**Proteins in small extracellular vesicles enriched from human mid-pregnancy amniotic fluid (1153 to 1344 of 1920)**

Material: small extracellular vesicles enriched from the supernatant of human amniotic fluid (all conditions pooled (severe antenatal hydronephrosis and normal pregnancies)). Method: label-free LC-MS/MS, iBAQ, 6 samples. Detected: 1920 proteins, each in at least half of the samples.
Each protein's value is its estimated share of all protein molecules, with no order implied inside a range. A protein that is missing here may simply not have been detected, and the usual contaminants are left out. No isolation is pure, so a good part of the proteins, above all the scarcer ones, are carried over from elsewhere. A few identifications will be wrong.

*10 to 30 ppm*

| gene | accession | description | annotated in |
| --- | --- | --- | --- |
| ACLY | P53396 | ATP-citrate synthase | cytoplasm and cytosol |
| ACTN1 | P12814 | Alpha-actinin-1 | cytoplasm and cytoskeleton |
| ACTR1A | P61163 | Alpha-centractin | cytoplasm and cytoskeleton |
| ADAM12 | O43184 | Disintegrin and metalloproteinase domain-containing protein 12 | cell membrane and secreted |
| ADGRG2 | Q8IZP9 | Adhesion G-protein coupled receptor G2 | apical cell membrane |
| AEBP1 | Q8IUX7 | Adipocyte enhancer-binding protein 1 | secreted and cytoplasm |
| AGR2 | O95994 | Anterior gradient protein 2 homolog | secreted and endoplasmic reticulum |
| ALDH7A1 | P49419 | Alpha-aminoadipic semialdehyde dehydrogenase | cytoplasm and cytosol |
| ANTXR1 | Q9H6X2 | Anthrax toxin receptor 1 | cell membrane and cell projection |
| AP2A1 | O95782 | AP-2 complex subunit alpha-1 | cell membrane and membrane |
| APPL2 | Q8NEU8 | DCC-interacting protein 13-beta | early endosome membrane and nucleus |
| ARHGAP1 | Q07960 | Rho GTPase-activating protein 1 | cytoplasm |
| ARHGAP18 | Q8N392 | Rho GTPase-activating protein 18 | cytoplasm |
| ARL1 | P40616 | ADP-ribosylation factor-like protein 1 | Golgi and membrane |
| ARL13B | Q3SXY8 | ADP-ribosylation factor-like protein 13B | cell projection and cilium membrane |
| ATIC | P31939 | Bifunctional purine biosynthesis protein ATIC | cytoplasm and cytosol |
| ATP13A4 | Q4VNC1 | Probable cation-transporting ATPase 13A4 | early endosome membrane and late endosome membrane |
| ATP5F1A | P25705 | ATP synthase F(1) complex subunit alpha, mitochondrial | mitochondrion and cell membrane |
| ATP6V0D1 | P61421 | V-type proton ATPase subunit d 1 | membrane and lysosome |
| ATP6V1D | Q9Y5K8 | V-type proton ATPase subunit D | membrane and cytoplasmic vesicle |
| B3GNT7 | Q8NFL0 | UDP-GlcNAc:betaGal beta-1,3-N-acetylglucosaminyltransferase 7 | Golgi |
| BPNT1 | O95861 | 3'(2'),5'-bisphosphate nucleotidase 1 |  |
| BTD | P43251 | Biotinidase | secreted and extracellular space |
| C16orf89 | Q6UX73 | UPF0764 protein C16orf89 | secreted |
| C4B | P0C0L5 | Complement C4-B | secreted and synapse |
| C4BPA | P04003 | C4b-binding protein alpha chain | secreted |
| CHP2 | O43745 | Calcineurin B homologous protein 2 | nucleus and cytoplasm |
| CHRD | Q9H2X0 | Chordin | secreted |
| CHRDL1 | Q9BU40 | Chordin-like protein 1 | secreted |
| CLEC11A | Q9Y240 | C-type lectin domain family 11 member A | cytoplasm and secreted |
| COL17A1 | Q9UMD9 | Collagen alpha-1(XVII) chain | cell junction and hemidesmosome |
| COL18A1 | P39060 | Collagen alpha-1(XVIII) chain | secreted and extracellular space |
| COL4A1 | P02462 | Collagen alpha-1(IV) chain | secreted and extracellular space |
| COMP | P49747 | Cartilage oligomeric matrix protein | secreted and extracellular space |
| COPA | P53621 | Coatomer subunit alpha | cytoplasm and Golgi |
| COPB2 | P35606 | Coatomer subunit beta' | cytoplasm and cytosol |
| CPNE8 | Q86YQ8 | Copine-8 |  |
| CPQ | Q9Y646 | Carboxypeptidase Q | endoplasmic reticulum and Golgi |
| CRYL1 | Q9Y2S2 | Lambda-crystallin homolog | cytoplasm |
| CSK | P41240 | Tyrosine-protein kinase CSK | cytoplasm and cell membrane |
| CSPG4 | Q6UVK1 | Chondroitin sulfate proteoglycan 4 | cell membrane and apical cell membrane |
| CYB5R3 | P00387 | NADH-cytochrome b5 reductase 3 | endoplasmic reticulum and mitochondrion |
| DARS1 | P14868 | Aspartate--tRNA ligase, cytoplasmic | cytoplasm and cytosol |
| DCXR | Q7Z4W1 | L-xylulose reductase | membrane |
| DDC | P20711 | Aromatic-L-amino-acid decarboxylase |  |
| DHRS11 | Q6UWP2 | Dehydrogenase/reductase SDR family member 11 | secreted |
| DIPK2A | Q8NDZ4 | Divergent protein kinase domain 2A | cytoplasmic vesicle and copi-coated vesicle |
| DPYSL3 | Q14195 | Dihydropyrimidinase-related protein 3 | cytoplasm and cell projection |
| DSG3 | P32926 | Desmoglein-3 | cell membrane and cell junction |
| DSP | P15924 | Desmoplakin | cell junction and desmosome |
| DUSP23 | Q9BVJ7 | Dual specificity protein phosphatase 23 | cytoplasm and cytosol |
| EIF4H | Q15056 | Eukaryotic translation initiation factor 4H | cytoplasm and perinuclear region |
| EIF6 | P56537 | Eukaryotic translation initiation factor 6 | cytoplasm and nucleus |
| EMILIN1 | Q9Y6C2 | EMILIN-1 | secreted and extracellular space |
| ENTPD3 | O75355 | Ectonucleoside triphosphate diphosphohydrolase 3 | cell membrane |
| EPHX2 | P34913 | Bifunctional epoxide hydrolase 2 | cytoplasm and peroxisome |
| EPN1 | Q9Y6I3 | Epsin-1 | cytoplasm and cell membrane |
| ERH | P84090 | Enhancer of rudimentary homolog | nucleus |
| ERVH48-1 | M5A8F1 | Suppressyn | secreted |
| ESAM | Q96AP7 | Endothelial cell-selective adhesion molecule | cell junction and adherens junction |
| F13A1 | P00488 | Coagulation factor XIII A chain | cytoplasm and secreted |
| FERMT3 | Q86UX7 | Fermitin family homolog 3 | cell projection and podosome |
| FLNA | P21333 | Filamin-A | cytoplasm and cell cortex |
| FN3K | Q9H479 | Fructosamine-3-kinase |  |
| FREM2 | Q5SZK8 | FRAS1-related extracellular matrix protein 2 | cell membrane |
| GDF6 | Q6KF10 | Growth/differentiation factor 6 | secreted |
| GGCT | O75223 | Gamma-glutamylcyclotransferase |  |
| GGH | Q92820 | Gamma-glutamyl hydrolase | secreted and extracellular space |
| GGT5 | P36269 | Glutathione hydrolase 5 proenzyme | membrane |
| GLA | P06280 | Alpha-galactosidase A | lysosome |
| GOLM1 | Q8NBJ4 | Golgi membrane protein 1 | Golgi |
| GPC4 | O75487 | Glypican-4 | cell membrane and secreted |
| GPD1 | P21695 | Glycerol-3-phosphate dehydrogenase [NAD(+)], cytoplasmic | cytoplasm |
| GPLD1 | P80108 | Phosphatidylinositol-glycan-specific phospholipase D | secreted |
| GSR | P00390 | Glutathione reductase, mitochondrial | mitochondrion and cytoplasm |
| GSS | P48637 | Glutathione synthetase |  |
| GYG1 | P46976 | Glycogenin-1 | cytoplasm and nucleus |
| HAX1 | O00165 | HCLS1-associated protein X-1 | mitochondrion and endoplasmic reticulum |
| HNRNPA1/HNRNPA1L2 | P09651 | Heterogeneous nuclear ribonucleoprotein A1 | nucleus and cytoplasm |
| HPCAL1/HPCA | P37235 | Hippocalcin-like protein 1 | membrane |
| IDH2 | P48735 | Isocitrate dehydrogenase [NADP], mitochondrial | mitochondrion |
| IFT27 | Q9BW83 | Intraflagellar transport protein 27 homolog | cell projection and cilium |
| IFT52 | Q9Y366 | Intraflagellar transport protein 52 homolog | cell projection and cilium |
| IGHV3-43D/IGHV3-9 | P0DP04 | Immunoglobulin heavy variable 3-43D | secreted and cell membrane |
| IGSF8 | Q969P0 | Immunoglobulin superfamily member 8 | cell membrane |
| IL6ST | P40189 | Interleukin-6 receptor subunit beta | cell membrane and secreted |
| ILF2 | Q12905 | Interleukin enhancer-binding factor 2 | nucleus and nucleolus |
| ISOC1 | Q96CN7 | Isochorismatase domain-containing protein 1 |  |
| ISYNA1 | Q9NPH2 | Inositol-3-phosphate synthase 1 | cytoplasm |
| ITCH | Q96J02 | E3 ubiquitin-protein ligase Itchy homolog | cell membrane and cytoplasm |
| ITGA3 | P26006 | Integrin alpha-3 | cell membrane and cell projection |
| KIF23 | Q02241 | Kinesin-like protein KIF23 | nucleus and cytoplasm |
| KLK14 | Q9P0G3 | Kallikrein-14 | secreted and extracellular space |
| KPNB1 | Q14974 | Importin subunit beta-1 | cytoplasm and nucleus |
| LGALS2 | P05162 | Galectin-2 |  |
| LGALS9/LGALS9C/LGALS9B | O00182 | Galectin-9 | cytoplasm and nucleus |
| LRP1 | Q07954 | Prolow-density lipoprotein receptor-related protein 1 | cell membrane and membrane |
| LXN | Q9BS40 | Latexin | cytoplasm |
| MDH2 | P40926 | Malate dehydrogenase, mitochondrial | mitochondrion |
| MMRN2 | Q9H8L6 | Multimerin-2 | secreted and extracellular space |
| MRC1 | P22897 | Macrophage mannose receptor 1 | endosome membrane and cell membrane |
| MTAP | Q13126 | S-methyl-5'-thioadenosine phosphorylase | cytoplasm and nucleus |
| MTTP | P55157 | Microsomal triglyceride transfer protein large subunit | endoplasmic reticulum and Golgi |
| MUC3A/MUC3B | Q02505 | Mucin-3A | membrane and secreted |
| MXRA8 | Q9BRK3 | Matrix remodeling-associated protein 8 | cell membrane and cell junction |
| NAMPT | P43490 | Nicotinamide phosphoribosyltransferase | nucleus and cytoplasm |
| NANS | Q9NR45 | N-acetylneuraminate-9-phosphate synthase |  |
| NAP1L1 | P55209 | Nucleosome assembly protein 1-like 1 | nucleus and melanosome |
| NAPRT | Q6XQN6 | Nicotinate phosphoribosyltransferase | cytoplasm and cytosol |
| NARS1 | O43776 | Asparagine--tRNA ligase, cytoplasmic | cytoplasm |
| NEU1 | Q99519 | Sialidase-1 | lysosome and cell membrane |
| NPC2 | P61916 | NPC intracellular cholesterol transporter 2 | secreted and endoplasmic reticulum |
| NUDT5 | Q9UKK9 | ADP-sugar pyrophosphatase | nucleus |
| OLA1 | Q9NTK5 | Obg-like ATPase 1 | cytoplasm and nucleus |
| P0DOX2 | P0DOX2 | Immunoglobulin alpha-2 heavy chain | secreted and cell membrane |
| PA2G4 | Q9UQ80 | Proliferation-associated protein 2G4 | cytoplasm and nucleus |
| PAPPA2 | Q9BXP8 | Pappalysin-2 | secreted |
| PCBD1 | P61457 | Pterin-4-alpha-carbinolamine dehydratase | cytoplasm and nucleus |
| PCBP2 | Q15366 | Poly(rC)-binding protein 2 | nucleus and cytoplasm |
| PCMT1 | P22061 | Protein-L-isoaspartate(D-aspartate) O-methyltransferase | cytoplasm and cytosol |
| PDIA3 | P30101 | Protein disulfide-isomerase A3 | endoplasmic reticulum and melanosome |
| PGAP6 | Q9HCN3 | Post-GPI attachment to proteins factor 6 | cell membrane and lysosome |
| PILRA | Q9UKJ1 | Paired immunoglobulin-like type 2 receptor alpha | cell membrane and secreted |
| PKP3 | Q9Y446 | Plakophilin-3 | nucleus and cell junction |
| PLXDC2 | Q6UX71 | Plexin domain-containing protein 2 | membrane |
| PRKCD | Q05655 | Protein kinase C delta type | cytoplasm and perinuclear region |
| PRNP | P04156 | Major prion protein | cell membrane and Golgi |
| PRXL2B | Q8TBF2 | Prostamide/prostaglandin F synthase | cytoplasm and cytosol |
| PSAP | P07602 | Prosaposin | lysosome and secreted |
| PSG2 | P11465 | Pregnancy-specific beta-1-glycoprotein 2 | secreted |
| PSMA3 | P25788 | Proteasome subunit alpha type-3 | cytoplasm and nucleus |
| PSMA6 | P60900 | Proteasome subunit alpha type-6 | cytoplasm and nucleus |
| PSMA7/PSMA8 | O14818 | Proteasome subunit alpha type-7 | cytoplasm and nucleus |
| PSMB1 | P20618 | Proteasome subunit beta type-1 | cytoplasm and nucleus |
| PSMB5 | P28074 | Proteasome subunit beta type-5 | cytoplasm and nucleus |
| PSMB6 | P28072 | Proteasome subunit beta type-6 | cytoplasm and nucleus |
| PSME2 | Q9UL46 | Proteasome activator complex subunit 2 |  |
| PSPH | P78330 | Phosphoserine phosphatase | cytoplasm and cytosol |
| PTMA | P06454 | Prothymosin alpha | nucleus |
| PTP4A2 | Q12974 | Protein tyrosine phosphatase type IVA 2 | cell membrane and early endosome |
| PVR | P15151 | Poliovirus receptor | cell membrane and secreted |
| PYGB | P11216 | Glycogen phosphorylase, brain form |  |
| QPCT | Q16769 | Glutaminyl-peptide cyclotransferase | secreted |
| QPRT | Q15274 | Nicotinate-nucleotide pyrophosphorylase [carboxylating] |  |
| RAB9A | P51151 | Ras-related protein Rab-9A | cell membrane and endoplasmic reticulum |
| RANBP1 | P43487 | Ran-specific GTPase-activating protein |  |
| RARS1 | P54136 | Arginine--tRNA ligase, cytoplasmic | cytoplasm and cytosol |
| RHOD | O00212 | Rho-related GTP-binding protein RhoD | cell membrane and early endosome |
| RPL13A | P40429 | Large ribosomal subunit protein uL13 | cytoplasm |
| RPL14 | P50914 | Large ribosomal subunit protein eL14 | cytoplasm |
| RPL15 | P61313 | Large ribosomal subunit protein eL15 | cytoplasm |
| RPL27A | P46776 | Large ribosomal subunit protein uL15 | cytoplasm |
| RPL28 | P46779 | Large ribosomal subunit protein eL28 | cytoplasm |
| RPL5 | P46777 | Large ribosomal subunit protein uL18 | cytoplasm and nucleus |
| RPL6 | Q02878 | Large ribosomal subunit protein eL6 | cytoplasm and cytosol |
| RPS11 | P62280 | Small ribosomal subunit protein uS17 | cytoplasm and nucleus |
| RPS3A | P61247 | Small ribosomal subunit protein eS1 | cytoplasm and nucleus |
| RPS4X | P62701 | Small ribosomal subunit protein eS4, X isoform | cytoplasm and nucleus |
| RUVBL2 | Q9Y230 | RuvB-like 2 | nucleus and nucleoplasm |
| SEPTIN9 | Q9UHD8 | Septin-9 | cytoplasm and cytoskeleton |
| SERPINA7 | P05543 | Thyroxine-binding globulin | secreted |
| SH3BP4 | Q9P0V3 | SH3 domain-binding protein 4 | membrane and clathrin-coated pit |
| SLC16A1 | P53985 | Monocarboxylate transporter 1 | cell membrane and basolateral cell membrane |
| SLC1A1 | P43005 | Excitatory amino acid transporter 3 | cell membrane and apical cell membrane |
| SLC5A8 | Q8N695 | Sodium-coupled monocarboxylate transporter 1 | apical cell membrane |
| SRPX2 | O60687 | Sushi repeat-containing protein SRPX2 | secreted and cytoplasm |
| ST3GAL1 | Q11201 | CMP-N-acetylneuraminate-beta-galactosamide-alpha-2,3-sialyltransferase 1 | Golgi and secreted |
| STK26 | Q9P289 | Serine/threonine-protein kinase 26 | cytoplasm and Golgi |
| STMN1 | P16949 | Stathmin | cytoplasm and cytoskeleton |
| STX4 | Q12846 | Syntaxin-4 | cell membrane and cell projection |
| TAOK1 | Q7L7X3 | Serine/threonine-protein kinase TAO1 | cytoplasm |
| TBC1D10A | Q9BXI6 | TBC1 domain family member 10A | cell projection and microvillus |
| TLR2 | O60603 | Toll-like receptor 2 | membrane and cytoplasmic vesicle |
| TM9SF2 | Q99805 | Transmembrane 9 superfamily member 2 | endosome membrane and Golgi |
| TMED10 | P49755 | Transmembrane emp24 domain-containing protein 10 | endoplasmic reticulum and Golgi |
| TMED7 | Q9Y3B3 | Transmembrane emp24 domain-containing protein 7 | endoplasmic reticulum and Golgi |
| TMOD3 | Q9NYL9 | Tropomodulin-3 | cytoplasm and cytoskeleton |
| TOM1 | O60784 | Target of Myb1 membrane trafficking protein | cytoplasm and endosome membrane |
| TPM3 | P06753 | Tropomyosin alpha-3 chain | cytoplasm and cytoskeleton |
| TRIM25 | Q14258 | E3 ubiquitin/ISG15 ligase TRIM25 | cytoplasm and stress granule |
| TSN | Q15631 | Translin | cytoplasm and nucleus |
| TSPAN19 | P0C672 | Tetraspanin-19 | membrane |
| TSPAN3 | O60637 | Tetraspanin-3 | membrane |
| TSPAN9 | O75954 | Tetraspanin-9 | membrane |
| TUBA4A | P68366 | Tubulin alpha-4A chain | cytoplasm and cytoskeleton |
| UFM1 | P61960 | Ubiquitin-fold modifier 1 | nucleus and cytoplasm |
| UPK3A | O75631 | Uroplakin-3a | endoplasmic reticulum |
| VILL | O15195 | Villin-like protein |  |
| VSIG4 | Q9Y279 | V-set and immunoglobulin domain-containing protein 4 | membrane |
| WASF2 | Q9Y6W5 | Actin-binding protein WASF2 | cytoplasm and cytoskeleton |
| WBP2 | Q969T9 | WW domain-binding protein 2 | cytoplasm and nucleus |
| WNT11 | O96014 | Protein Wnt-11 | secreted and extracellular space |